# Equus caballus GPX3 – Glutathione peroxidase [A0A9L0SW24]

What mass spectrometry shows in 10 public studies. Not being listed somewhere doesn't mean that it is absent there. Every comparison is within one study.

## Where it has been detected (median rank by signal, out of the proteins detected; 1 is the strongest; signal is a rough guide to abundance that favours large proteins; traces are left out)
- deep digital flexor tendon | rank 110 of 3900 (1 study)
- superficial digital flexor tendon | rank 140 of 4600 (1 study)
- common digital extensor tendon | rank 200 of 3800 (1 study)
- synovial fluid | rank 170 of 670 (1 study)
- blood plasma | rank 81 of 130 (1 study)
- articular cartilage | rank 460 of 3000 (1 study)
- right atrium | rank 730 of 3900 (2 studies, 400 to 1100)
- seminal plasma | rank 320 of 550 (1 study)
- left ventricle | rank 900 of 3600 (2 studies, 460 to 1300)
- left atrium | rank 960 of 3100 (3 studies, 410 to 2400)
- right ventricle | rank 1400 of 4600 (1 study)
- endometrium | rank 1300 of 2000 (1 study)

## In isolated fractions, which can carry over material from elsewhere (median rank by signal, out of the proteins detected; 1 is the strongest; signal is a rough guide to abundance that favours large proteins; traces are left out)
- blood plasma, depleted of abundant proteins | rank 110 of 930 (1 study)

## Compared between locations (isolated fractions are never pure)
- Equus caballus; deep digital flexor tendon vs common digital extensor tendon: 2.1× higher (n=19)